MAG1 DNA-3-methyladenine glycosylase, Saccharomyces cerevisiae

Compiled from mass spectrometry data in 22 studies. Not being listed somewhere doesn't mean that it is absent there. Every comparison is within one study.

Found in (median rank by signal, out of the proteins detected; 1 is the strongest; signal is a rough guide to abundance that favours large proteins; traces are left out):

- cultured cells [no. 2300 of 3800 (18 studies, middle half 1900 to 2700)]

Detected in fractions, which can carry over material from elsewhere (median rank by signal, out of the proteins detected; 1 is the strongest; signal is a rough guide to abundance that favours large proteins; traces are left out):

- cultured cells, chromatin [no. 1100 of 4600 (1 study)]

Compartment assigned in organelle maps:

- nucleus [yeast cells]

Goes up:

- 8 mM DTT (2 h) vs untreated — whole-cell homogenate of Saccharomyces cerevisiae (strain SSY122) cells grown in SCD medium — 7.4× (n=3)
- 2 ug/ml tunicamycin (3 h) vs untreated — whole-cell homogenate of Saccharomyces cerevisiae (strain SSY122) cells grown in SCD medium — 3.1× (n=3)
- prior heat shock vs no heat shock, 1 h glucose starvation — haploid Saccharomyces cerevisiae cells grown in SCD medium — 2.4× (n=4)
- prior heat shock vs no heat shock, 1 h glucose starvation with antimycin A — haploid Saccharomyces cerevisiae cells grown in SCD medium — 2.6× (n=4)
- prior heat shock vs no heat shock, 20 h glucose starvation with antimycin A — haploid Saccharomyces cerevisiae cells grown in SCD medium — 2.3× (n=4)

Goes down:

- 2 h glycerol at 37°C vs glucose, wild type — Saccharomyces cerevisiae BY4741 cells — 1.6× (n=4)
- strain YSy764 vs wild-type BY4741, both in SCG medium — Saccharomyces cerevisiae cells — 2× (n=3)